**Nutriacholic acid**

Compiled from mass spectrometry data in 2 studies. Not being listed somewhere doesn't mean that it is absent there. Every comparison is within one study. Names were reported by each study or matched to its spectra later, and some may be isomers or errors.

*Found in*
  saliva (Homo sapiens); 1 study
  blood serum (Mus musculus); 1 study

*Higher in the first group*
  HCT-116 xenograft (vehicle) vs healthy mice [serum of male mice]: 2.7× (n=5)